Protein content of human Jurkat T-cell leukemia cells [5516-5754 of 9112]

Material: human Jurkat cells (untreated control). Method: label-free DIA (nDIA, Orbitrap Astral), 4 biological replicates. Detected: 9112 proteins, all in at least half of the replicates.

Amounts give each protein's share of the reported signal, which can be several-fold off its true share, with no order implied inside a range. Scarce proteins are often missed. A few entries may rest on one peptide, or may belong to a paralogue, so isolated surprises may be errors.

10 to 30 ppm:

• ABL2
• ACSS2
• ACTR5
• AEBP2
• AFTPH
• AGFG2
• AHCYL2
• AKTIP
• AMD1
• AMPD3
• ANKRD10
• AP1S3
• AP3M2
• AP5Z1
• ARHGAP11A
• ARHGAP19
• ARHGAP26
• ARHGEF11
• ARID4B
• ASPM
• ATM
• AURKAIP1
• B4GALT7
• BIN3
• BLOC1S5
• BORCS6
• BRCA1
• BRIP1
• BUB1
• C16orf54
• C2orf76
• CAPN15
• CASP10
• CCDC18
• CCDC88A
• CCNYL1
• CD1C
• CDC25C
• CDC7
• CDCA3
• CDK5RAP2
• CENPM
• CENPQ
• CFAP36
• CIAO3
• CLN5
• CMTR2
• CNOT6L
• CNTRL
• COX18
• CRLS1
• CTH
• CYBRD1
• CYTH1
• DCLK3
• DDX12P
• DDX59
• DESI1
• DGAT1
• DLGAP4
• DNTTIP1
• DOCK11
• DOCK5
• DYM
• E2F4
• ELF2
• EPB41L5
• EPM2AIP1
• FAM117B
• FAM133A
• FAM186A
• FASTKD3
• FBXO30
• FBXO4
• FBXO45
• FCHSD2
• FER
• FIG4
• FKBP7
• FKBPL
• FUT8
• GAS2L1
• GEN1
• GKAP1
• GPAT3
• GPATCH1
• GPS2
• GRAMD1C
• GSE1
• GTPBP2
• GTPBP8
• HABP4
• HAUS2
• HDAC4
• HENMT1
• HLA-H
• HMGCR
• IKZF2
• ING3
• IP6K1
• ITPRID2
• JADE1
• KANSL3
• KDM1B
• KDM4B
• KDM5A
• KHDC4
• KIF16B
• KIF20B
• KIFAP3
• KLHL22
• KLHL42
• KMT2D
• KRIT1
• LAMB1
• LAT
• LMBR1
• LRRC14
• LRRC42
• MAP2K7
• MAST2
• MED11
• MED8
• METTL2A
• MICOS10
• MIEF1
• MINDY3
• MIS18BP1
• MLST8
• MND1
• MOCS1
• MON1B
• MRPL51
• MTFMT
• MTIF3
• NANP
• NCKAP5L
• NCOA6
• NDUFB7
• NET1
• NF1
• NFATC2
• NOL12
• NPRL3
• NR3C1
• NSRP1
• NTAN1
• OBI1
• OIP5
• OPLAH
• OXR1
• PARL
• PAXIP1
• PCBP3
• PDP2
• PDPK2P
• PEX26
• PFKFB3
• PFKM
• PHF10
• PIAS4
• PLCG2
• PLEKHA5
• PLEKHG4
• POFUT2
• PPP1R21
• PPP1R35
• PRRC2B
• PSMC3IP
• PTPRE
• RAB39B
• RAB5IF
• RAD54B
• RASAL1
• RASSF2
• RBM45
• RHBDD2
• RHOF
• RMI2
• RNF138
• RNF31
• RPUSD4
• RRM2B
• SAMSN1
• SELENOO
• SEMA4D
• SESN3
• SFT2D1
• SGO2
• SIDT2
• SIRT6
• SIX6
• SLC12A9
• SLC19A1
• SLC20A1
• SLC25A33
• SLC39A10
• SMIM26
• SNRPB
• SUFU
• TARBP1
• TBC1D2
• TBC1D2B
• TCF3
• TENT2
• THAP12
• TM7SF2
• TMEM38B
• TMEM63A
• TNRC18
• TNRC6C
• TOM1L2
• TOPBP1
• TOX
• TRAPPC13
• TRBV12-3
• TRIM14
• TRMT11
• TSPAN14
• TSPYL1
• TST
• TTPAL
• TUBGCP5
• UQCC3
• USB1
• USP16
• USP32
• VMA22
• WARS2
• WDR45
• WDR45B
• XIAP
• YIPF6
• YOD1
• ZBED1
• ZDHHC20
• ZFAND6
• ZFP36L2
• ZNF800